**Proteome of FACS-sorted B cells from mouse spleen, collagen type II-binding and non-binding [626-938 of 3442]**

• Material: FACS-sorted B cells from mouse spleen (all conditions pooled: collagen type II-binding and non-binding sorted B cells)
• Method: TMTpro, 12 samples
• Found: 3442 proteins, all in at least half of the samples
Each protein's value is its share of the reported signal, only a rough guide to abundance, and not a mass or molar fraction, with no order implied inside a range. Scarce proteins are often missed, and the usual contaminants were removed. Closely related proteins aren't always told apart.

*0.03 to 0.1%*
• Atp2a2 (Sarcoplasmic/endoplasmic reticulum calcium ATPase 2)
• Capza1 (F-actin-capping protein subunit alpha-1)
• Eif2s1 (Eukaryotic translation initiation factor 2 subunit 1)
• Letm1 (Mitochondrial proton/calcium exchanger protein)
• Mlec (Malectin)
• Myo1e (Unconventional myosin-Ie)
• Ncf1 (Neutrophil cytosol factor 1)
• Ndufs6 (NADH dehydrogenase [ubiquinone] iron-sulfur protein 6, mitochondrial)
• Rangap1 (Ran GTPase-activating protein 1)
• S100a6 (Protein S100-A6)
• Sf3a3 (Splicing factor 3A subunit 3)
• Strn (Striatin)
• Stt3a (Dolichyl-diphosphooligosaccharide--protein glycosyltransferase subunit STT3A)
• Uso1 (General vesicular transport factor p115)

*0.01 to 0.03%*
• Abce1 (ATP-binding cassette sub-family E member 1)
• Abcf1 (ATP-binding cassette sub-family F member 1)
• Acaa1a/Acaa1b (3-ketoacyl-CoA thiolase A, peroxisomal)
• Acad9 (Complex I assembly factor ACAD9, mitochondrial)
• Acadm (Medium-chain specific acyl-CoA dehydrogenase, mitochondrial)
• Acadvl (Very long-chain specific acyl-CoA dehydrogenase, mitochondrial)
• Acot2 (Acyl-coenzyme A thioesterase 2, mitochondrial)
• Actc1/Actg2/Acta1/… (Actin, alpha cardiac muscle 1)
• Add1 (Alpha-adducin)
• Add3 (Gamma-adducin)
• Adrm1 (Proteasomal ubiquitin receptor ADRM1)
• Afg3l2 (Mitochondrial inner membrane m-AAA protease component AFG3L2)
• Ago2 (Protein argonaute-2)
• Ahsa1 (Activator of 90 kDa heat shock protein ATPase homolog 1)
• Aifm1 (Apoptosis-inducing factor 1, mitochondrial)
• Akr1b10 (Aldo-keto reductase family 1, member B10)
• Aldh3a2 (Aldehyde dehydrogenase family 3 member A2)
• Aldh4a1 (Delta-1-pyrroline-5-carboxylate dehydrogenase, mitochondrial)
• Ankrd44 (Serine/threonine-protein phosphatase 6 regulatory ankyrin repeat subunit B)
• Anp32b (Acidic leucine-rich nuclear phosphoprotein 32 family member B)
• Anp32e (Acidic leucine-rich nuclear phosphoprotein 32 family member E)
• Anxa1 (Annexin A1)
• Anxa11 (Annexin A11)
• Anxa4 (Annexin A4)
• Apool (MICOS complex subunit Mic27)
• Arpc3 (Actin-related protein 2/3 complex subunit 3)
• Arpc5l (Actin-related protein 2/3 complex subunit 5-like protein)
• Atp5if1 (ATPase inhibitor, mitochondrial)
• Atp6v1a (V-type proton ATPase catalytic subunit A)
• Atrx (Transcriptional regulator ATRX)
• Bin2 (Bridging integrator 2)
• Btk (Tyrosine-protein kinase BTK)
• Bub3 (Mitotic checkpoint protein BUB3)
• Bzw1 (eIF5-mimic protein 2)
• Calu (Calumenin)
• Camk2d (Calcium/calmodulin-dependent protein kinase type II subunit delta)
• Cdc37 (Hsp90 co-chaperone Cdc37)
• Cdc42 (Cell division control protein 42 homolog)
• Cdkn2aip (CDKN2A-interacting protein)
• Celf2 (CUGBP Elav-like family member 2)
• Cggbp1 (CGG triplet repeat-binding protein 1)
• Cherp (Calcium homeostasis endoplasmic reticulum protein)
• Clta (Clathrin light chain A)
• Cndp2 (Cytosolic non-specific dipeptidase)
• Cnn3 (Calponin-3)
• Copb2 (Coatomer subunit beta')
• Cox5a (Cytochrome c oxidase subunit 5A, mitochondrial)
• Cox6c (Cytochrome c oxidase subunit 6C)
• Cpt2 (Carnitine O-palmitoyltransferase 2, mitochondrial)
• Cr2 (Complement receptor type 2)
• Crnkl1 (Crooked neck-like protein 1)
• Ctcf (Transcriptional repressor CTCF)
• Ctps1 (CTP synthase 1)
• Ctsz (Cathepsin Z)
• Cyc1 (Cytochrome c1, heme protein, mitochondrial)
• Cyfip2 (Cytoplasmic FMR1-interacting protein 2)
• Cyrib (CYFIP-related Rac1 interactor B)
• Dbnl (Drebrin-like protein)
• Dbt (Lipoamide acyltransferase component of branched-chain alpha-keto acid dehydrogenase complex, mitochondrial)
• Dctn1 (Dynactin subunit 1)
• Ddx10 (Probable ATP-dependent RNA helicase DDX10)
• Ddx23 (Probable ATP-dependent RNA helicase DDX23)
• Dnaja1 (DnaJ homolog subfamily A member 1)
• Dnaja3 (DnaJ homolog subfamily A member 3, mitochondrial)
• Dnajb1 (DnaJ homolog subfamily B member 1)
• Dnajc11 (DnaJ homolog subfamily C member 11)
• Dnajc13 (DnaJ heat shock protein family (Hsp40) member C13)
• Dnmt1 (DNA (cytosine-5)-methyltransferase 1)
• Dpysl2 (Dihydropyrimidinase-related protein 2)
• Dstn (Destrin)
• Eif2s2 (Eukaryotic translation initiation factor 2 subunit 2)
• Eif3f (Eukaryotic translation initiation factor 3 subunit F)
• Eif3i (Eukaryotic translation initiation factor 3 subunit I)
• Eif4g1 (Eukaryotic translation initiation factor 4 gamma 1)
• Eif5a (Eukaryotic translation initiation factor 5A-1)
• Elmo1 (Engulfment and cell motility protein 1)
• Emd (Emerin)
• Etf1 (Eukaryotic peptide chain release factor subunit 1)
• Etfdh (Electron transfer flavoprotein-ubiquinone oxidoreductase, mitochondrial)
• Fabp5/H2bu2/Hist1h2bp/… (Fatty acid-binding protein 5)
• Fasn (Fatty acid synthase)
• Fdxr (NADPH:adrenodoxin oxidoreductase, mitochondrial)
• Fen1 (Flap endonuclease 1)
• Fkbp3 (Peptidyl-prolyl cis-trans isomerase FKBP3)
• Fli1 (Friend leukemia integration 1 transcription factor)
• Flii (Protein flightless-1 homolog)
• Fnbp1 (Formin-binding protein 1)
• Frg1 (Protein FRG1)
• Gatd3 (Glutamine amidotransferase-like class 1 domain-containing protein 3, mitochondrial)
• Gimap7 (GTPase, IMAP family member 7)
• Gimap8 (GTPase IMAP family member 8)
• Glg1 (Golgi apparatus protein 1)
• Glo1 (Lactoylglutathione lyase)
• Glod4 (Glyoxalase domain-containing protein 4)
• Gls (Glutaminase kidney isoform, mitochondrial)
• Gltp (Glycolipid transfer protein)
• Glyr1 (Cytokine-like nuclear factor N-PAC)
• Gm49804 (Small ribosomal subunit protein eS10)
• Gmfg (Glia maturation factor gamma)
• Gnb2 (Guanine nucleotide-binding protein G(I)/G(S)/G(T) subunit beta-2)
• Gnl3 (Guanine nucleotide-binding protein-like 3)
• Gtf2f2 (General transcription factor IIF subunit 2)
• Gtpbp4 (GTP-binding protein 4)
• H2-DMb2 (H2-M beta 2)
• Haao (3-hydroxyanthranilate 3,4-dioxygenase)
• Hars1 (Histidine--tRNA ligase, cytoplasmic)
• Hdac1 (Histone deacetylase 1)
• Heatr1 (HEAT repeat-containing protein 1)
• Hmgn1 (Non-histone chromosomal protein HMG-14)
• Hmgn5 (High mobility group nucleosome-binding domain-containing protein 5)
• Hnrnpa0 (Heterogeneous nuclear ribonucleoprotein A0)
• Hnrnph3 (Heterogeneous nuclear ribonucleoprotein H3)
• Hsph1 (Heat shock protein 105 kDa)
• Htatsf1 (17S U2 SnRNP complex component HTATSF1)
• Iars2 (Isoleucine--tRNA ligase, mitochondrial)
• Idh3b (Isocitrate dehydrogenase)
• Idh3g (Isocitrate dehydrogenase [NAD] subunit gamma 1, mitochondrial)
• Igtp (Immunity-related GTPase family M protein 3)
• Ilf2 (Interleukin enhancer-binding factor 2)
• Impa1 (Inositol monophosphatase 1)
• Impdh2 (Inosine-5'-monophosphate dehydrogenase 2)
• Ipo5 (Importin-5)
• Khdrbs1/Khdrbs2 (KH domain-containing, RNA-binding, signal transduction-associated protein 1)
• Lactb (Serine beta-lactamase-like protein LACTB, mitochondrial)
• Larp7 (La-related protein 7)
• Lonp1 (Lon protease homolog, mitochondrial)
• Lsm8 (U6 snRNA-associated Sm-like protein LSm8)
• Lyz1/Lyz2 (Lysozyme C-1)
• Magt1 (Dolichyl-diphosphooligosaccharide--protein glycosyltransferase subunit MAGT1)
• Map4k1 (Mitogen-activated protein kinase kinase kinase kinase 1)
• Mapk1 (Mitogen-activated protein kinase 1)
• Mbd2 (Methyl-CpG-binding domain protein 2)
• Mbnl1/Mbnl2 (Muscleblind-like protein 1)
• Mcm7 (DNA replication licensing factor MCM7)
• Mesd (LRP chaperone MESD)
• Mki67 (Proliferation marker protein Ki-67)
• Mocs3 (Adenylyltransferase and sulfurtransferase MOCS3)
• Mogs (Mannosyl-oligosaccharide glucosidase)
• Mtdh (Protein LYRIC)
• Myo18a (Unconventional myosin-XVIIIa)
• Nampt (Nicotinamide phosphoribosyltransferase)
• Napa (Alpha-soluble NSF attachment protein)
• Nasp (Nuclear autoantigenic sperm protein)
• Nat10 (RNA cytidine acetyltransferase)
• Ncbp1 (Nuclear cap-binding protein subunit 1)
• Ndufb10 (NADH dehydrogenase [ubiquinone] 1 beta subcomplex subunit 10)
• Ndufs2 (NADH dehydrogenase [ubiquinone] iron-sulfur protein 2, mitochondrial)
• Ndufs3 (NADH dehydrogenase [ubiquinone] iron-sulfur protein 3, mitochondrial)
• Ndufs7 (NADH dehydrogenase [ubiquinone] iron-sulfur protein 7, mitochondrial)
• Ndufv2 (NADH dehydrogenase [ubiquinone] flavoprotein 2, mitochondrial)
• Nfkb1 (Nuclear factor NF-kappa-B p105 subunit)
• Nipsnap2 (Protein NipSnap homolog 2)
• Nsun2 (RNA cytosine C(5)-methyltransferase NSUN2)
• Nt5c3a (Cytosolic 5'-nucleotidase 3A)
• Nucb1 (Nucleobindin-1)
• Nup153 (Nuclear pore complex protein Nup153)
• Nup205 (Nucleoporin 205)
• Nup98 (Nuclear pore complex protein Nup98-Nup96)
• Nxf1 (Nuclear RNA export factor 1)
• Oat (Ornithine aminotransferase, mitochondrial)
• Ogfr (Opioid growth factor receptor)
• Opa1 (Dynamin-like GTPase OPA1, mitochondrial)
• Pabpn1 (Polyadenylate-binding protein 2)
• Pak2 (Serine/threonine-protein kinase PAK 2)
• Pcbd2 (Pterin-4-alpha-carbinolamine dehydratase 2)
• Pcmt1 (Protein-L-isoaspartate(D-aspartate) O-methyltransferase)
• Pdcd4 (Programmed cell death protein 4)
• Pdha1 (Pyruvate dehydrogenase E1 component subunit alpha, somatic form, mitochondrial)
• Pebp1 (Phosphatidylethanolamine-binding protein 1)
• Pik3ap1 (Phosphoinositide 3-kinase adapter protein 1)
• Pip4k2a (Phosphatidylinositol 5-phosphate 4-kinase type-2 alpha)
• Pitpna (Phosphatidylinositol transfer protein alpha isoform)
• Pitrm1 (Presequence protease, mitochondrial)
• Plaa (Phospholipase A-2-activating protein)
• Pld4 (5'-3' exonuclease PLD4)
• Plgrkt (Plasminogen receptor (KT))
• Plrg1 (Pleiotropic regulator 1)
• Poldip3 (Polymerase delta-interacting protein 3)
• Ppa1 (Inorganic pyrophosphatase)
• Ppp1r12a (Protein phosphatase 1 regulatory subunit 12A)
• Ppp1r7 (Protein phosphatase 1 regulatory subunit 7)
• Ppwd1 (Peptidylprolyl isomerase domain and WD repeat-containing protein 1)
• Prdx5 (Peroxiredoxin-5, mitochondrial)
• Prep (Prolyl endopeptidase)
• Prkcd (Protein kinase C delta type)
• Prmt1 (Protein arginine N-methyltransferase 1)
• Prp4k (Serine/threonine-protein kinase PRP4 homolog)
• Prpf4 (U4/U6 small nuclear ribonucleoprotein Prp4)
• Prrc2c (Protein PRRC2C)
• Psma2 (Proteasome subunit alpha type-2)
• Psma3 (Proteasome subunit alpha type-3)
• Psmb9 (Proteasome subunit beta type-9)
• Psmc1 (26S proteasome regulatory subunit 4)
• Psmc3 (26S proteasome regulatory subunit 6A)
• Psmc4 (26S proteasome regulatory subunit 6B)
• Psmc5 (26S proteasome regulatory subunit 8)
• Psmd11 (26S proteasome non-ATPase regulatory subunit 11)
• Psmd13 (26S proteasome non-ATPase regulatory subunit 13)
• Psmd3 (26S proteasome non-ATPase regulatory subunit 3)
• Psmd6 (26S proteasome non-ATPase regulatory subunit 6)
• Psme2 (Proteasome activator complex subunit 2)
• Pspc1 (Paraspeckle component 1)
• Ptges3 (Prostaglandin E synthase 3)
• Ptma (Prothymosin alpha)
• Purb (Transcriptional regulator protein Pur-beta)
• Rab5c (Ras-related protein Rab-5C)
• Rab6a/Rab6b (Ras-related protein Rab-6A)
• Rac2 (Ras-related C3 botulinum toxin substrate 2)
• Rad21 (Double-strand-break repair protein rad21 homolog)
• Ranbp3 (Ran-binding protein 3)
• Rap1b (Ras-related protein Rap-1b)
• Rasa3 (Ras GTPase-activating protein 3)
• Rbbp6 (E3 ubiquitin-protein ligase RBBP6)
• Rbm10 (RNA-binding protein 10)
• Rbm15 (RNA-binding protein 15)
• Rcc1 (Regulator of chromosome condensation)
• Rdh7/Rdh16 (Retinol dehydrogenase 7)
• Rdx (Radixin)
• Rhoa (Transforming protein RhoA)
• Rigi (Antiviral innate immune response receptor RIG-I)
• Ripor2 (Rho family-interacting cell polarization regulator 2)
• Rpl23 (Large ribosomal subunit protein uL14)
• Rpl26 (Large ribosomal subunit protein uL24)
• Rpl30 (Large ribosomal subunit protein eL30)
• Rpl31 (Large ribosomal subunit protein eL31)
• Rpl35 (Large ribosomal subunit protein uL29)
• Rpl35a (Large ribosomal subunit protein eL33)
• Rpl36a (Large ribosomal subunit protein eL42)
• Rpl9 (Large ribosomal subunit protein uL6)
• Rplp0 (Large ribosomal subunit protein uL10)
• Rps27l (Small ribosomal subunit protein eS27-like)
• Rpsa (Small ribosomal subunit protein uS2)
• Rsl1d1 (Ribosomal L1 domain-containing protein 1)
• RTRAF (RNA transcription, translation and transport factor protein)
• S100a11 (Protein S100-A11)
• Sacm1l (Phosphatidylinositol-3-phosphatase SAC1)
• Safb (Scaffold attachment factor B1)
• Safb2 (Scaffold attachment factor B2)
• Sart1 (U4/U6.U5 tri-snRNP-associated protein 1)
• Sart3 (Spliceosome associated factor 3, U4/U6 recycling protein)
• Sec31a (Protein transport protein Sec31A)
• Sec61a1 (Protein transport protein Sec61 subunit alpha isoform 1)
• Seh1l (Nucleoporin SEH1)
• Senp7 (Sentrin-specific protease 7)
• Septin11 (Septin-11)
• Sfxn1 (Sideroflexin-1)
• Slc25a4 (ADP/ATP translocase 1)
• Slfn5 (Schlafen family member 5)
• Smap (Small acidic protein)
• Smarcc1 (SWI/SNF complex subunit SMARCC1)
• Smc5 (Structural maintenance of chromosomes protein 5)
• Snrnp40 (U5 small nuclear ribonucleoprotein 40 kDa protein)
• Snrpa1 (U2 small nuclear ribonucleoprotein A')
• Snrpd2 (Small nuclear ribonucleoprotein Sm D2)
• Snu13 (NHP2-like protein 1)
• Snx6 (Sorting nexin-6)
• Sri (Sorcin)
• Srp72 (Signal recognition particle subunit SRP72)
• Srsf10 (Serine/arginine-rich splicing factor 10)
• Srsf7 (Serine/arginine-rich splicing factor 7)
• Stk24 (Serine/threonine-protein kinase 24)
• Supt6h (Transcription elongation factor SPT6)
• Surf6 (Surfeit locus protein 6)
• Tap2 (Antigen peptide transporter 2)
• Tapt1 (Transmembrane anterior posterior transformation protein 1)
• Tcea1 (Transcription elongation factor A protein 1)
• Tecr (Very-long-chain enoyl-CoA reductase)
• Timm44 (Mitochondrial import inner membrane translocase subunit TIM44)
• Tm9sf3 (Transmembrane 9 superfamily member 3)
• Tmed10 (Transmembrane emp24 domain-containing protein 10)
• Tmx1 (Thioredoxin-related transmembrane protein 1)
• Tnpo1 (Transportin-1)
• Tpd52 (Tumor protein D52)
• Tra2b (Transformer-2 protein homolog beta)
• Traf3ip3 (TRAF3-interacting JNK-activating modulator)
• Trnt1 (CCA tRNA nucleotidyltransferase 1, mitochondrial)
• Twf2 (Twinfilin-2)
• Txndc5 (Thioredoxin domain-containing protein 5)
• U2surp (U2 snRNP-associated SURP motif-containing protein)
• Ube2d3 (Ubiquitin-conjugating enzyme E2 D3)
• Ube2i (SUMO-conjugating enzyme UBC9)
• Ube2n (Ubiquitin-conjugating enzyme E2 N)
• Ube2v1 (Ubiquitin-conjugating enzyme E2 variant 1)
• Ublcp1 (Ubiquitin-like domain-containing CTD phosphatase 1)
• Ufl1 (E3 UFM1-protein ligase 1)
• Unc93b1 (Protein unc-93 homolog B1)
• Upf1 (Regulator of nonsense transcripts 1)
• Uqcrb (Cytochrome b-c1 complex subunit 7)
• Usp39 (Ubiquitin carboxyl-terminal hydrolase 39)
• Usp7 (Ubiquitin carboxyl-terminal hydrolase 7)
• Vapa (Vesicle-associated membrane protein-associated protein A)
• Wasf2 (Actin-binding protein WASF2)
• Wdr82 (WD repeat-containing protein 82)
• Xrn2 (5'-3' exoribonuclease 2)
• Ywhag (14-3-3 protein gamma)
• Ywhah (14-3-3 protein eta)
• Ywhaq (14-3-3 protein theta)
• Zc3h18 (Zinc finger CCCH domain-containing protein 18)
• Znf512 (Zinc finger protein 512)